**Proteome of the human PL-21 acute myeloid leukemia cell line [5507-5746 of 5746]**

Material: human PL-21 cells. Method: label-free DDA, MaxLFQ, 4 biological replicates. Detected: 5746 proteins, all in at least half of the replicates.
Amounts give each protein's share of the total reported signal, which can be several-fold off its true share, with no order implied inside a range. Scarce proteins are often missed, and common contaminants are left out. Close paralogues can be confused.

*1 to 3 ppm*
ABCC4 (ATP-binding cassette sub-family C member 4)
ALDH3B1 (Aldehyde dehydrogenase family 3 member B1)
ANAPC10 (Anaphase-promoting complex subunit 10)
ANAPC16 (Anaphase-promoting complex subunit 16)
ANKRD39 (Ankyrin repeat domain-containing protein 39)
AOAH (Acyloxyacyl hydrolase)
APOO (MICOS complex subunit MIC26)
ARHGAP19 (Rho GTPase-activating protein 19)
ARL11 (ADP-ribosylation factor-like protein 11)
ARL13B (ADP-ribosylation factor-like protein 13B)
ATAD5 (ATPase family AAA domain-containing protein 5)
ATG101 (Autophagy-related protein 101)
ATG4C (Cysteine protease ATG4C)
AUH (Methylglutaconyl-CoA hydratase, mitochondrial)
B4GALT3 (Beta-1,4-galactosyltransferase 3)
B4GALT5 (Beta-1,4-galactosyltransferase 5)
BAD (Bcl2-associated agonist of cell death)
BLTP2 (Bridge-like lipid transfer protein family member 2)
BORCS8 (BLOC-1-related complex subunit 8)
CA8 (Carbonic anhydrase-related protein)
CARNMT1 (Carnosine N-methyltransferase)
CASK (Peripheral plasma membrane protein CASK)
CAVIN1 (Caveolae-associated protein 1)
CCNT2 (Cyclin-T2)
CDK5RAP1 (Mitochondrial tRNA methylthiotransferase CDK5RAP1)
CDK5RAP2 (CDK5 regulatory subunit-associated protein 2)
CDKN2AIPNL (CDKN2AIP N-terminal-like protein)
CDT1 (DNA replication factor Cdt1)
CENPP (Centromere protein P)
CENPQ (Centromere protein Q)
CENPT (Centromere protein T)
CEP135 (Centrosomal protein of 135 kDa)
CFAP36 (Cilia- and flagella-associated protein 36)
CHTF8 (Chromosome transmission fidelity protein 8 homolog)
CIC (Protein capicua homolog)
CINP (Cyclin-dependent kinase 2-interacting protein)
CLDND1 (Claudin domain-containing protein 1)
CLEC12A (C-type lectin domain family 12 member A)
CNN3 (Calponin-3)
CORO2A (Coronin-2A)
CPTP (Ceramide-1-phosphate transfer protein)
CRTC1 (CREB-regulated transcription coactivator 1)
CXCR2 (C-X-C chemokine receptor type 2)
CYBRD1 (Plasma membrane ascorbate-dependent reductase CYBRD1)
CYFIP2 (Cytoplasmic FMR1-interacting protein 2)
DMAC2L (ATP synthase subunit s, mitochondrial)
DROSHA (Ribonuclease 3)
DTWD1 (tRNA-uridine aminocarboxypropyltransferase 1)
DVL3 (Segment polarity protein dishevelled homolog DVL-3)
EAF1 (ELL-associated factor 1)
EEF1A2 (Elongation factor 1-alpha 2)
ENOSF1 (Mitochondrial enolase superfamily member 1)
ERICH1 (Glutamate-rich protein 1)
FBXL19 (F-box/LRR-repeat protein 19)
FCHSD2 (F-BAR and double SH3 domains protein 2)
FCSK (L-fucose kinase)
FGD4 (FYVE, RhoGEF and PH domain-containing protein 4)
FSAF1 (40S small subunit processome assembly factor 1)
FYN (Tyrosine-protein kinase Fyn)
GEMIN7 (Gem-associated protein 7)
GLRX2 (Glutaredoxin-2, mitochondrial)
GPR108 (Protein GPR108)
GTPBP8 (GTP-binding protein 8)
HDAC5 (Histone deacetylase 5)
HDHD3 (Haloacid dehalogenase-like hydrolase domain-containing protein 3)
HEATR6 (HEAT repeat-containing protein 6)
HECTD4 (Probable E3 ubiquitin-protein ligase HECTD4)
HEMK2 (Methyltransferase HEMK2)
HSD11B1 (11-beta-hydroxysteroid dehydrogenase 1)
HSF2 (Heat shock factor protein 2)
HYCC1 (Hyccin)
HYCC2 (Hyccin 2)
ICE2 (Little elongation complex subunit 2)
IGFBP2 (Insulin-like growth factor-binding protein 2)
IL2RG (Cytokine receptor common subunit gamma)
ILDR2 (Immunoglobulin-like domain-containing receptor 2)
ILRUN (Protein ILRUN)
IP6K1 (Inositol hexakisphosphate kinase 1)
JAK3 (Tyrosine-protein kinase JAK3)
KAT5 (Histone acetyltransferase KAT5)
KAT6A (Histone acetyltransferase KAT6A)
KCNN4 (Intermediate conductance calcium-activated potassium channel protein 4)
KPTN (KICSTOR complex protein kaptin)
KYAT1 (Kynurenine--oxoglutarate transaminase 1)
LGALSL (Galectin-related protein)
LRP8 (Low-density lipoprotein receptor-related protein 8)
LRR1 (Leucine-rich repeat protein 1)
LRRC8A (Volume-regulated anion channel subunit LRRC8A)
MAN1A2 (Mannosyl-oligosaccharide 1,2-alpha-mannosidase IB)
MAN1B1 (Endoplasmic reticulum mannosyl-oligosaccharide 1,2-alpha-mannosidase)
MARF1 (Meiosis regulator and mRNA stability factor 1)
MBIP (MAP3K12-binding inhibitory protein 1)
MCL1 (Induced myeloid leukemia cell differentiation protein Mcl-1)
MEAK7 (MTOR-associated protein MEAK7)
METAP1D (Methionine aminopeptidase 1D, mitochondrial)
MFN1 (Mitofusin-1)
MKRN1 (E3 ubiquitin-protein ligase makorin-1)
MMAA (Methylmalonic aciduria type A protein, mitochondrial)
MMACHC (Cyanocobalamin reductase / alkylcobalamin dealkylase)
MMS22L (Protein MMS22-like)
MNT (Max-binding protein MNT)
MPV17L2 (Mpv17-like protein 2)
MRPS21 (Small ribosomal subunit protein bS21m)
MSL2 (E3 ubiquitin-protein ligase MSL2)
MT-ND1 (NADH-ubiquinone oxidoreductase chain 1)
MYADM (Myeloid-associated differentiation marker)
MYBL2 (Myb-related protein B)
MYO10 (Unconventional myosin-X)
NAA38 (N-alpha-acetyltransferase 38, NatC auxiliary subunit)
NARF (Nuclear prelamin A recognition factor)
NAT14 (Probable N-acetyltransferase 14)
NCOA4 (Nuclear receptor coactivator 4)
NDUFAF5 (Arginine-hydroxylase NDUFAF5, mitochondrial)
NDUFAF6 (NADH dehydrogenase (ubiquinone) complex I, assembly factor 6)
NEK4 (Serine/threonine-protein kinase Nek4)
NFKBIE (NF-kappa-B inhibitor epsilon)
NKAPD1 (Uncharacterized protein NKAPD1)
NLRC5 (Protein NLRC5)
NLRP3 (NACHT, LRR and PYD domains-containing protein 3)
NME4 (Nucleoside diphosphate kinase, mitochondrial)
NME6 (Nucleoside diphosphate kinase 6)
NPAT (Protein NPAT)
NR2C2 (Nuclear receptor subfamily 2 group C member 2)
NT5DC2 (5'-nucleotidase domain-containing protein 2)
NTAQ1 (Protein N-terminal glutamine amidohydrolase)
OGFRL1 (Opioid growth factor receptor-like protein 1)
OSBPL1A (Oxysterol-binding protein-related protein 1)
OSGEPL1 (tRNA N6-adenosine threonylcarbamoyltransferase, mitochondrial)
P2RX4 (P2X purinoceptor 4)
PAGR1 (PAXIP1-associated glutamate-rich protein 1)
PALD1 (Paladin)
PARS2 (Probable proline--tRNA ligase, mitochondrial)
PEDS1 (Plasmanylethanolamine desaturase 1)
PEX6 (Peroxisomal ATPase PEX6)
PGPEP1 (Pyroglutamyl-peptidase 1)
PGS1 (CDP-diacylglycerol--glycerol-3-phosphate 3-phosphatidyltransferase, mitochondrial)
PHF21A (PHD finger protein 21A)
PKNOX1 (Homeobox protein PKNOX1)
PLCL2 (Inactive phospholipase C-like protein 2)
PPM1L (Protein phosphatase 1L)
PRDM10 (PR domain zinc finger protein 10)
PRMT9 (Protein arginine N-methyltransferase 9)
PSMC3IP (Homologous-pairing protein 2 homolog)
PUS3 (tRNA pseudouridine(38/39) synthase)
PUSL1 (tRNA pseudouridine synthase-like 1)
PXMP2 (Peroxisomal membrane protein 2)
R3HCC1 (R3H and coiled-coil domain-containing protein 1)
RANBP6 (Ran-binding protein 6)
RASSF4 (Ras association domain-containing protein 4)
RBM47 (RNA-binding protein 47)
RCOR3 (REST corepressor 3)
RETREG3 (Reticulophagy regulator 3)
RIN3 (Ras and Rab interactor 3)
RMI1 (RecQ-mediated genome instability protein 1)
RNF170 (E3 ubiquitin-protein ligase RNF170)
RNF7 (RING-box protein 2)
RPP25L (Ribonuclease P protein subunit p25-like protein)
RPS19BP1 (Active regulator of SIRT1)
SCLT1 (Sodium channel and clathrin linker 1)
SEC22A (Vesicle-trafficking protein SEC22a)
SEPSECS (O-phosphoseryl-tRNA(Sec) selenium transferase)
SEPTIN11 (Septin-11)
SH3BP2 (SH3 domain-binding protein 2)
SHARPIN (Sharpin)
SIMC1 (SUMO-interacting motif-containing protein 1)
SLC1A3 (Excitatory amino acid transporter 1)
SLC25A17 (Peroxisomal membrane protein PMP34)
SLC27A3 (Long-chain fatty acid transport protein 3)
SLC35B1 (Solute carrier family 35 member B1)
SLC41A3 (Solute carrier family 41 member 3)
SNRK (SNF-related serine/threonine-protein kinase)
SNX20 (Sorting nexin-20)
SPAG1 (Sperm-associated antigen 1)
SPINT1 (Kunitz-type protease inhibitor 1)
SRC (Proto-oncogene tyrosine-protein kinase Src)
SS18L2 (SS18-like protein 2)
STBD1 (Starch-binding domain-containing protein 1)
SUDS3 (Sin3 histone deacetylase corepressor complex component SDS3)
SUPT7L (STAGA complex 65 subunit gamma)
SV2A (Synaptic vesicle glycoprotein 2A)
TAF1 (Transcription initiation factor TFIID subunit 1)
TAF5L (TAF5-like RNA polymerase II p300/CBP-associated factor-associated factor 65 kDa subunit 5L)
TBPL1 (TATA box-binding protein-like 1)
TENT4B (Terminal nucleotidyltransferase 4B)
TFE3 (Transcription factor E3)
TGFBR1 (TGF-beta receptor type-1)
TLK1 (Serine/threonine-protein kinase tousled-like 1)
TM2D3 (TM2 domain-containing protein 3)
TMEM104 (Transmembrane protein 104)
TMX4 (Thioredoxin-related transmembrane protein 4)
TNFAIP3 (Tumor necrosis factor alpha-induced protein 3)
TOP3B (DNA topoisomerase 3-beta-1)
TRAPPC6A (Trafficking protein particle complex subunit 6A)
TRIM13 (E3 ubiquitin-protein ligase TRIM13)
TRIM32 (E3 ubiquitin-protein ligase TRIM32)
TRPM7 (Transient receptor potential cation channel subfamily M member 7)
TSC22D2 (TSC22 domain family protein 2)
TSEN15 (tRNA-splicing endonuclease subunit Sen15)
VSIR (V-type immunoglobulin domain-containing suppressor of T-cell activation)
VWA5A (von Willebrand factor A domain-containing protein 5A)
WDR59 (GATOR2 complex protein WDR59)
WRAP53 (Telomerase Cajal body protein 1)
YIPF6 (Protein YIPF6)
ZBED4 (Zinc finger BED domain-containing protein 4)
ZBTB33 (Transcriptional regulator Kaiso)
ZCCHC2 (Zinc finger CCHC domain-containing protein 2)
ZCCHC7 (Zinc finger CCHC domain-containing protein 7)
ZDHHC13 (Palmitoyltransferase ZDHHC13)
ZFYVE1 (Zinc finger FYVE domain-containing protein 1)
ZMIZ2 (Zinc finger MIZ domain-containing protein 2)
ZMYND11 (Zinc finger MYND domain-containing protein 11)
ZNF184 (Zinc finger protein 184)
ZNF292 (Zinc finger protein 292)
ZNF48 (Zinc finger protein 48)
ZYG11B (Protein zyg-11 homolog B)
ZZZ3 (ZZ-type zinc finger-containing protein 3)

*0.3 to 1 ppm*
ACTMAP (Actin maturation protease)
ASB6 (Ankyrin repeat and SOCS box protein 6)
BTBD2 (BTB/POZ domain-containing protein 2)
C1GALT1C1 (C1GALT1-specific chaperone 1)
CKAP2L (Cytoskeleton-associated protein 2-like)
CMBL (Carboxymethylenebutenolidase homolog)
DFFB (DNA fragmentation factor subunit beta)
GSDME (Gasdermin-E)
IL1B (Interleukin-1 beta)
INPP4B (Inositol polyphosphate 4-phosphatase type II)
MAP3K2 (Mitogen-activated protein kinase kinase kinase 2)
MAP3K21 (Mitogen-activated protein kinase kinase kinase 21)
MSL3 (MSL complex subunit 3)
MTMR10 (Myotubularin-related protein 10)
NLRX1 (NLR family member X1)
PIK3CA (Phosphatidylinositol 4,5-bisphosphate 3-kinase catalytic subunit alpha isoform)
POT1 (Protection of telomeres protein 1)
RGCC (Regulator of cell cycle RGCC)
SLC16A7 (Monocarboxylate transporter 2)
SNRNP48 (U11/U12 small nuclear ribonucleoprotein 48 kDa protein)
SSBP4 (Single-stranded DNA-binding protein 4)
TNFRSF10A (Tumor necrosis factor receptor superfamily member 10A)
TNRC6C (Trinucleotide repeat-containing gene 6C protein)
TUBGCP5 (Gamma-tubulin complex component 5)